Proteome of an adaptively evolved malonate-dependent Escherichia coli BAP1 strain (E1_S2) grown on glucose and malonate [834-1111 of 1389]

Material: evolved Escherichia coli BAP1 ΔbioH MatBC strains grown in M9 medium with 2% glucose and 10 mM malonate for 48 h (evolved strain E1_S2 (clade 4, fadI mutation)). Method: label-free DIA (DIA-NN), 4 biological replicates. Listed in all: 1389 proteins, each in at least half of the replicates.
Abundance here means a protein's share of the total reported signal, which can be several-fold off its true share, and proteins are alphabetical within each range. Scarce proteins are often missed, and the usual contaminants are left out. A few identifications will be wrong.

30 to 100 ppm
gene	protein_id	protein
aceB	P08997	Malate synthase A
add	P22333	Adenosine deaminase
agp	P19926	Glucose-1-phosphatase
alaC	P77434	Glutamate-pyruvate aminotransferase AlaC
alr	P0A6B4	Alanine racemase, biosynthetic
apaH	P05637	Bis(5'-nucleosyl)-tetraphosphatase [symmetrical]
araC	P0A9E0	Arabinose operon regulatory protein
arnD	P76472	Probable 4-deoxy-4-formamido-L-arabinose-phosphoundecaprenol deformylase ArnD
aroB	P07639	3-dehydroquinate synthase
aroE	P15770	Shikimate dehydrogenase (NADP(+))
aroL	P0A6E1	Shikimate kinase 2
aroP	P15993	Aromatic amino acid transport protein AroP
artP	P0AAF6	Arginine transport ATP-binding protein ArtP
astA	P0AE37	Arginine N-succinyltransferase
astE	P76215	Succinylglutamate desuccinylase
azoR	P41407	FMN-dependent NADH:quinone oxidoreductase
baeR	P69228	Transcriptional regulatory protein BaeR
bcsB	P37652	Cyclic di-GMP-binding protein
betT	P0ABC9	High-affinity choline transport protein
bioB	P12996	Biotin synthase
chrR	P0AGE6	Quinone reductase
cmk	P0A6I0	Cytidylate kinase
cmoA	P76290	Carboxy-S-adenosyl-L-methionine synthase
coaBC	P0ABQ0	Coenzyme A biosynthesis bifunctional protein CoaBC
corA	P0ABI4	Magnesium transport protein CorA
cpdB	P08331	2',3'-cyclic-nucleotide 2'-phosphodiesterase/3'-nucleotidase
cpxA	P0AE82	Sensor histidine kinase CpxA
cspA	P0A9X9	Cold shock protein CspA
csrA	P69913	Carbon storage regulator
cueO	P36649	Multicopper oxidase CueO
cusR	P0ACZ8	Transcriptional regulatory protein CusR
cusS	P77485	Sensor histidine kinase CusS
cydC	P23886	Glutathione/L-cysteine transport system ATP-binding/permease protein CydC
cysC	P0A6J1	Adenylyl-sulfate kinase
cysG	P0AEA8	Siroheme synthase
cysH	P17854	Phosphoadenosine 5'-phosphosulfate reductase
cysM	P16703	Cysteine synthase B
cysQ	P22255	3'(2'),5'-bisphosphate nucleotidase CysQ
dadA	P0A6J5	D-amino acid dehydrogenase
dapE	P0AED7	Succinyl-diaminopimelate desuccinylase
dapF	P0A6K1	Diaminopimelate epimerase
darP	P0A8X0	Dual-action ribosomal maturation protein DarP
dcuA	P0ABN5	C4-dicarboxylate transporter DcuA
def	P0A6K3	Peptide deformylase
deoR	P0ACK5	Deoxyribose operon repressor
dgkA	P0ABN1	Diacylglycerol kinase
dhaL	P76014	PEP-dependent dihydroxyacetone kinase, ADP-binding subunit DhaL
diaA	P66817	DnaA initiator-associating protein DiaA
dinI	P0ABR1	DNA damage-inducible protein I
dmsD	P69853	Tat proofreading chaperone DmsD
dnaE	P10443	DNA polymerase III subunit alpha
dnaX	P06710	DNA polymerase III subunit tau
dsbC	P0AEG6	Thiol:disulfide interchange protein DsbC
dut	P06968	Deoxyuridine 5'-triphosphate nucleotidohydrolase
edd	P0ADF6	Phosphogluconate dehydratase
elaB	P0AEH5	Protein ElaB
entA	P15047	2,3-dihydro-2,3-dihydroxybenzoate dehydrogenase
entE	P10378	Enterobactin synthase component E
era	P06616	GTPase Era
exbB	P0ABU7	Biopolymer transport protein ExbB
fabY	P0ADQ2	Probable acyltransferase FabY
fadB	P21177	Fatty acid oxidation complex subunit alpha
fbaB	P0A991	Fructose-bisphosphate aldolase class 1
fdhE	P13024	Protein FdhE
fdx	P0A9R4	2Fe-2S ferredoxin
fhuA	P06971	Ferrichrome outer membrane transporter/phage receptor
fhuC	P07821	Iron(3+)-hydroxamate import ATP-binding protein FhuC
fkpB	P0AEM0	FKBP-type 16 kDa peptidyl-prolyl cis-trans isomerase
fmt	P23882	Methionyl-tRNA formyltransferase
focA	P0AC23	Formate channel FocA
frdB	P0AC47	Fumarate reductase iron-sulfur subunit
ftsA	P0ABH0	Cell division protein FtsA
ftsE	P0A9R7	Cell division ATP-binding protein FtsE
fumC	P05042	Fumarate hydratase class II
gabD	P25526	Succinate-semialdehyde dehydrogenase [NADP(+)] GabD
gatB	P37188	PTS system galactitol-specific EIIB component
gcvR	P0A9I3	Glycine cleavage system transcriptional repressor
glnB	P0A9Z1	Nitrogen regulatory protein P-II 1
glnD	P27249	Bifunctional uridylyltransferase/uridylyl-removing enzyme
glnL	P0AFB5	Sensory histidine kinase/phosphatase NtrB
gloA	P0AC81	Lactoylglutathione lyase
gltS	P0AER8	Sodium/glutamate symporter
gmk	P60546	Guanylate kinase
gntK	P46859	Thermoresistant gluconokinase
gntT	P39835	High-affinity gluconate transporter
gpmB	P0A7A2	Probable phosphoglycerate mutase GpmB
gpr	Q46851	L-glyceraldehyde 3-phosphate reductase
gsiA	P75796	Glutathione import ATP-binding protein GsiA
hcxA	P45579	Hydroxycarboxylate dehydrogenase A
hda	P69931	DnaA regulatory inactivator Hda
hemN	P32131	Oxygen-independent coproporphyrinogen III oxidase
hflD	P25746	High frequency lysogenization protein HflD
hisP	P07109	Histidine/lysine/arginine/ornithine transport ATP-binding protein HisP
hisQ	P52094	Histidine/lysine/arginine/ornithine transport system permease protein HisQ
hiuH	P76341	5-hydroxyisourate hydrolase
hscB	P0A6L9	Co-chaperone protein HscB
htpX	P23894	Protease HtpX
hyaB	P0ACD8	Hydrogenase-1 large chain
ibaG	P0A9W6	Acid stress protein IbaG
ilvG	P00892	
ilvN	P0ADF8	Acetolactate synthase isozyme 1 small subunit
iscA	P0AAC8	Iron-binding protein IscA
iscX	P0C0L9	Protein IscX
ispA	P22939	Farnesyl diphosphate synthase
ispB	P0AD57	Octaprenyl diphosphate synthase
ispE	P62615	4-diphosphocytidyl-2-C-methyl-D-erythritol kinase
ldcA	P76008	Murein tetrapeptide carboxypeptidase
lexA	P0A7C2	LexA repressor
livF	P22731	High-affinity branched-chain amino acid transport ATP-binding protein LivF
livG	P0A9S7	High-affinity branched-chain amino acid transport ATP-binding protein LivG
lldD	P33232	L-lactate dehydrogenase
lpoA	P45464	Penicillin-binding protein activator LpoA
lptE	P0ADC1	LPS-assembly lipoprotein LptE
lpxC	P0A725	UDP-3-O-acyl-N-acetylglucosamine deacetylase
lpxM	P24205	Lipid A biosynthesis myristoyltransferase
macA	P75830	Macrolide export protein MacA
mak	P23917	Fructokinase
malT	P06993	HTH-type transcriptional regulator MalT
manY	P69801	PTS system mannose-specific EIIC component
menI	P77781	1,4-dihydroxy-2-naphthoyl-CoA hydrolase
metI	P31547	D-methionine transport system permease protein MetI
metJ	P0A8U6	Met repressor
mgtA	P0ABB8	Magnesium-transporting ATPase, P-type 1
mlaA	P76506	Intermembrane phospholipid transport system lipoprotein MlaA
mltB	P41052	Membrane-bound lytic murein transglycosylase B
mnmA	P25745	tRNA-specific 2-thiouridylase MnmA
mntR	P0A9F1	Transcriptional regulator MntR
mog	P0AF03	Molybdopterin adenylyltransferase
mprA	P0ACR9	Transcriptional repressor MprA
msrB	P0A746	Peptide methionine sulfoxide reductase MsrB
msrC	P76270	Free methionine-R-sulfoxide reductase
mtlD	P09424	Mannitol-1-phosphate 5-dehydrogenase
mug	P0A9H1	G/U mismatch-specific DNA glycosylase
mukE	P22524	Chromosome partition protein MukE
murB	P08373	UDP-N-acetylenolpyruvoylglucosamine reductase
nadA	P11458	Quinolinate synthase
nagC	P0AF20	DNA-binding transcriptional dual regulator NagC
nagD	P0AF24	Ribonucleotide monophosphatase NagD
nagE	P09323	PTS system N-acetylglucosamine-specific EIICBA component
nagZ	P75949	Beta-hexosaminidase
nanR	P0A8W0	HTH-type transcriptional repressor NanR
narH	P11349	Respiratory nitrate reductase 1 beta chain
nfsA	P17117	Oxygen-insensitive NADPH nitroreductase
nikR	P0A6Z6	Nickel-responsive regulator
nirB	P08201	Nitrite reductase (NADH) large subunit
nlpA	P04846	Lipoprotein 28
nudK	P37128	GDP-mannose pyrophosphatase
nuoA	P0AFC3	NADH-quinone oxidoreductase subunit A
nuoH	P0AFD4	NADH-quinone oxidoreductase subunit H
nuoL	P33607	NADH-quinone oxidoreductase subunit L
nupC	P0AFF2	Nucleoside permease NupC
oppD	P76027	Oligopeptide transport ATP-binding protein OppD
oppF	P77737	Oligopeptide transport ATP-binding protein OppF
osmY	P0AFH8	Osmotically-inducible protein Y
paeA	P0AE45	Polyamine export protein
panZ	P37613	PanD regulatory factor
pepT	P29745	Peptidase T
pliG	P76002	Inhibitor of g-type lysozyme
poxB	P07003	Pyruvate dehydrogenase [ubiquinone]
ppnP	P0C037	Pyrimidine/purine nucleoside phosphorylase
ppsR	P0A8A4	Phosphoenolpyruvate synthase regulatory protein
proP	P0C0L7	Proline/betaine transporter
proV	P14175	Glycine betaine/proline betaine transport system ATP-binding protein ProV
prpE	P77495	Propionate--CoA ligase
pth	P0A7D1	Peptidyl-tRNA hydrolase
pxpC	P75745	5-oxoprolinase subunit C
qorB	P39315	Quinone oxidoreductase 2
queC	P77756	7-cyano-7-deazaguanine synthase
radA	P24554	DNA repair protein RadA
raiA	P0AD49	Ribosome-associated inhibitor A
rapA	P60240	RNA polymerase-associated protein RapA
rbsB	P02925	Ribose import binding protein RbsB
rdgC	P36767	Recombination-associated protein RdgC
ribD	P25539	Riboflavin biosynthesis protein RibD
ribF	P0AG40	Bifunctional riboflavin kinase/FMN adenylyltransferase
rihA	P41409	Pyrimidine-specific ribonucleoside hydrolase RihA
rimJ	P0A948	[Ribosomal protein uS5]-alanine N-acetyltransferase
rlmB	P63177	23S rRNA (guanosine-2'-O-)-methyltransferase RlmB
rlmI	P75876	Ribosomal RNA large subunit methyltransferase I
rlmM	P0ADR6	Ribosomal RNA large subunit methyltransferase M
rluB	P37765	Ribosomal large subunit pseudouridine synthase B
rluD	P33643	Ribosomal large subunit pseudouridine synthase D
rnc	P0A7Y0	Ribonuclease 3
rnk	P0AFW4	Regulator of nucleoside diphosphate kinase
rob	P0ACI0	Right origin-binding protein
rpmG	P0A7N9	Large ribosomal subunit protein bL33
rpoE	P0AGB6	ECF RNA polymerase sigma-E factor
rraB	P0AF90	Regulator of ribonuclease activity B
rseB	P0AFX9	Sigma-E factor regulatory protein RseB
rsfS	P0AAT6	Ribosomal silencing factor RsfS
rsmE	P0AGL7	Ribosomal RNA small subunit methyltransferase E
rutE	P75894	Probable malonic semialdehyde reductase RutE
ruvA	P0A809	Holliday junction branch migration complex subunit RuvA
ruvB	P0A812	Holliday junction branch migration complex subunit RuvB
secF	P0AG93	Protein translocase subunit SecF
slyA	P0A8W2	Transcriptional regulator SlyA
slyB	P0A905	Outer membrane lipoprotein SlyB
smpB	P0A832	SsrA-binding protein
speC	P21169	Constitutive ornithine decarboxylase
spoT	P0AG24	Bifunctional (p)ppGpp synthase/hydrolase SpoT
sppA	P08395	Protease 4
stpA	P0ACG1	DNA-binding protein StpA
sufD	P77689	Iron-sulfur cluster assembly protein SufD
tatA	P69428	Sec-independent protein translocase protein TatA
tauD	P37610	Alpha-ketoglutarate-dependent taurine dioxygenase
tehB	P25397	Tellurite methyltransferase
tesA	P0ADA1	Thioesterase 1/protease 1/lysophospholipase L1
tesB	P0AGG2	Acyl-CoA thioesterase 2
tgt	P0A847	Queuine tRNA-ribosyltransferase
thiL	P0AGG0	Thiamine-monophosphate kinase
tktB	P33570	Transketolase 2
tolA	P19934	Tol-Pal system protein TolA
tolQ	P0ABU9	Tol-Pal system protein TolQ
trhP	P76403	tRNA hydroxylation protein P
trmB	P0A8I5	tRNA (guanine-N(7)-)-methyltransferase
trpR	P0A881	Trp operon repressor
truA	P07649	tRNA pseudouridine synthase A
trxC	P0AGG4	Thioredoxin 2
tsaB	P76256	tRNA threonylcarbamoyladenosine biosynthesis protein TsaB
tsaE	P0AF67	tRNA threonylcarbamoyladenosine biosynthesis protein TsaE
ugpQ	P10908	Glycerophosphodiester phosphodiesterase, cytoplasmic
uup	P43672	ATP-binding protein Uup
wecE	P27833	dTDP-4-amino-4,6-dideoxygalactose transaminase
wzc	P76387	Tyrosine-protein kinase wzc
wzzB	P76372	Chain length determinant protein
wzzE	P0AG00	ECA polysaccharide chain length modulation protein
yafD	P0A8U2	UPF0294 protein YafD
yahO	P75694	Uncharacterized protein YahO
yajL	Q46948	Protein/nucleic acid deglycase 3
ybaK	P0AAR3	Cys-tRNA(Pro)/Cys-tRNA(Cys) deacylase YbaK
ybaY	P77717	Uncharacterized lipoprotein YbaY
ybbO	P0AFP4	Uncharacterized oxidoreductase YbbO
ybcJ	P0AAS7	Putative RNA-binding protein YbcJ
ybdL	P77806	Methionine aminotransferase
ybfF	P75736	Esterase YbfF
ybhB	P12994	UPF0098 protein YbhB
ybiS	P0AAX8	Probable L,D-transpeptidase YbiS
yccJ	P0AB14	Uncharacterized protein YccJ
yccU	P75874	Uncharacterized protein YccU
ycdX	P75914	Probable phosphatase YcdX
yceB	P0AB26	Uncharacterized lipoprotein YceB
yceF	P0A729	7-methyl-GTP pyrophosphatase
yceI	P0A8X2	Protein YceI
ycgM	P76004	Oxaloacetate tautomerase YcgM
ydbK	P52647	Probable pyruvate-flavodoxin oxidoreductase
ydcF	P34209	Protein YdcF
ydcL	P64451	Uncharacterized lipoprotein YdcL
ydcY	P64455	Uncharacterized protein YdcY
ydhF	P76187	Oxidoreductase YdhF
ydiH	P64476	Uncharacterized protein YdiH
ydiZ	P64479	Uncharacterized protein YdiZ
yebY	P64506	Uncharacterized protein YebY
yecA	P0AD05	Uncharacterized protein YecA
yecD	P0ADI7	Isochorismatase family protein YecD
yecJ	P0AD10	Uncharacterized protein YecJ
yecM	P52007	Protein YecM
yfeY	P76537	Uncharacterized protein YfeY
yggT	P64564	Uncharacterized protein YggT
ygiW	P0ADU5	Protein YgiW
yhbW	P0ADV5	Luciferase-like monooxygenase
yheO	P64624	Uncharacterized protein YheO
yhfA	P0ADX1	Protein YhfA
yiaJ	P37671	DNA-binding transcriptional repressor YiaJ
yidR	P31455	Uncharacterized protein YidR
yihI	P0A8H6	Der GTPase-activating protein YihI
yiiM	P32157	Protein YiiM
yiiS	P32162	UPF0381 protein YiiS
yjaG	P32680	Uncharacterized protein YjaG
yjbJ	P68206	UPF0337 protein YjbJ
yjbR	P0AF50	Uncharacterized protein YjbR
yjdM	P0AFJ1	Protein YjdM
yniA	P77739	Probable ketoamine kinase YniA
yodB	P76345	Cytochrome b561 homolog 1
ypfH	P76561	Esterase YpfH
yqaB	P77475	Fructose-1-phosphate phosphatase YqaB
yqcA	P65367	Flavodoxin YqcA
yqjD	P64581	Uncharacterized protein YqjD
zapD	P36680	Cell division protein ZapD